## Prkcsh Glucosidase 2 subunit beta in Rattus norvegicus

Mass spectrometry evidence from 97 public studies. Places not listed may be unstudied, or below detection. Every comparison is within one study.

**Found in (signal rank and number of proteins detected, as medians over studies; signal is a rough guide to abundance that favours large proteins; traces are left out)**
- R28 cells; #46 of 4200 (1 study)
- bone marrow mesenchymal stromal cells; #180 of 7300 (1 study)
- INS-1 cells; #180 of 5000 (1 study)
- ependymal cells; #120 of 1100 (1 study)
- atrial cardiomyocytes; #240 of 4400 (1 study)
- testis; #280 of 4400 (2 studies, 140 to 420)
- Sertoli cells; #290 of 4400 (1 study)
- prostate; #270 of 3900 (1 study)
- cardiac fibroblasts; #240 of 2800 (1 study)
- glomerulus; #360 of 6200 (1 study)
- kidney tubules; #360 of 5900 (1 study)
- submandibular gland; #320 of 4700 (1 study)
- INS-1E cells; #380 of 6300 (2 studies, 310 to 450)
- heart primordium; #440 of 7200 (1 study)
- spermatids; #350 of 4200 (1 study)
- spermatocytes; #370 of 4300 (1 study)
- primitive heart tube; #520 of 7100 (1 study)
- cardiomyocyte-neuron co-culture; #320 of 2500 (1 study)
- RCS cells; #390 of 3400 (1 study)
- cardiomyocytes; #430 of 4000 (3 studies, 350 to 440)
- PC12 cells; #430 of 3700 (2 studies, 180 to 680)
- nucleus accumbens; #540 of 5900 (2 studies, 510 to 580)
- cultured neuronal cells; #600 of 6300 (1 study)
- kidney; #600 of 6200 (4 studies, 280 to 800)
- lung; #680 of 7600 (2 studies, 600 to 760)
- cerebellar white matter; #550 of 4900 (1 study)
- thymus; #500 of 3800 (1 study)
- cortical neurons; #460 of 3300 (2 studies, 390 to 530)
- oligodendrocyte precursor cells; #490 of 3400 (1 study)
- cerebellum molecular layer; #600 of 5100 (1 study)
- astrocytes; #400 of 2200 (2 studies, 370 to 420)
- trigeminal ganglion; #600 of 4800 (1 study)
- medial amygdala; #650 of 4500 (1 study)
- liver; #610 of 3600 (8 studies, middle half 460 to 740)
- neurointermediate lobe of pituitary; #880 of 7400 (2 studies, 640 to 1100)
- cerebrospinal fluid; #350 of 990 (1 study)
- medial prefrontal cortex; #790 of 4500 (1 study)
- visual cortex; #520 of 1900 (1 study)
- intestinal fluid; #260 of 480 (1 study)
- neocortex; #690 of 3300 (1 study)
- primary hepatocytes; #570 of 2200 (1 study)
- ovary; #630 of 2400 (1 study)
- skeletal muscle; #770 of 3400 (1 study)
- NR8383 cells; #1000 of 6000 (1 study)
- hippocampus; #870 of 4200 (10 studies, middle half 760 to 890)
- right atrium; #1000 of 5700 (1 study)
- left atrium; #1000 of 5600 (1 study)
- colon; #690 of 1800 (1 study)
- spinal cord; #1400 of 6700 (2 studies, 1200 to 1600)
- bronchoalveolar lavage fluid; #560 of 1100 (1 study)
- heart; #1100 of 4300 (8 studies, middle half 1000 to 1300)
- blood; #630 of 1400 (1 study)
- left ventricle; #1300 of 5400 (1 study)
- cerebral cortex; #1100 of 3900 (1 study)
- cochlea; #860 of 2000 (1 study)
- heart left ventricle; #1100 of 3300 (4 studies, 940 to 1800)
- right ventricle; #1500 of 5300 (1 study)
- frontal cortex; #1600 of 5800 (2 studies, 840 to 2300)
- brain; #1200 of 3300 (5 studies, 310 to 1600)
- spinal dorsal horn; #860 of 1700 (1 study)

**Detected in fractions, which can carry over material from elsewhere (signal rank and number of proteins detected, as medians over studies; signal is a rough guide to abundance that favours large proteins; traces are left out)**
- INS-1E cells, membranes; #130 of 9300 (1 study)
- cardiomyocytes, membranes and myofilaments; #180 of 1500 (1 study)
- hippocampus, synaptoneurosomes; #480 of 3800 (1 study)
- liver, microsomes; #700 of 5400 (1 study)
- INS-1E cells, nucleus; #1000 of 9300 (1 study)
- right ventricle, mitochondria; #570 of 2500 (1 study)
- hippocampus, synaptosomes; #590 of 2100 (1 study)
- brain, synaptic vesicles; #930 of 3200 (1 study)
- L6 myoblasts, membranes; #1500 of 6200 (1 study)
- frontal cortex, synaptosomes; #1700 of 6700 (1 study)

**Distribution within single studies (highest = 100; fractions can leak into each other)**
- fractions of INS-1E cells: membranes 100, whole 39, nucleus 15, cytoplasm 2

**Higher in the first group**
- membrane-enriched fraction of rat L6 myoblast cell line differentiated into myotubes; 1 day of differentiation vs undifferentiated myoblasts: 1.4x (n=3)
- neonatal rat ventricular myocytes in culture; Tbx18 transduction vs GFP transduction: 1.4x (n=5)

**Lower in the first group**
- rat INS-1E insulinoma cells; thapsigargin 200 nM (4 h) vs untreated: 1.9x (n=2)
- rat INS-1E insulinoma cells; thapsigargin 200 nM (16 h) vs untreated: 8.4x (n=2)
- rat INS-1E insulinoma cells; thapsigargin 200 nM (24 h) vs untreated: 9.9x (n=2)
- liver of male Sprague-Dawley rats; pork protein diet vs casein diet: 1.7x (n=10)

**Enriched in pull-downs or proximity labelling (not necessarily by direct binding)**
- streptavidin pull-downs of pacSph-labelled sphingolipid-protein complexes from Sgpl1-knockout rat Ins1E cells; UV crosslinking vs no UV, after pacSph labelling: 5.3x (n=4, technical repeats)

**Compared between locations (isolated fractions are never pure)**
- Rattus norvegicus brain; synaptic vesicle fraction vs synaptosome fraction: 2.7x lower (n=3)
- Rattus norvegicus; brain vs liver: 1.6x lower (n=3)
- Rattus norvegicus; cardiac fibroblasts vs cardiomyocytes: 1.7x higher (n=3)
- Rattus norvegicus INS-1E cells; cytoplasm vs total lysate: 24x lower (n=3)
- Rattus norvegicus INS-1E cells; membrane fraction vs total lysate: 2x higher (n=3)
- Rattus norvegicus INS-1E cells; nucleus vs total lysate: 2.6x lower (n=3)
- Rattus norvegicus; lung vs kidney: 1.5x lower (n=4)

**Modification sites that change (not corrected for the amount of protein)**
- S23 phosphorylation (B1WC34): differentiated rat L6 myotubes; hyperosmotic stress vs untreated: 2x higher (n=3)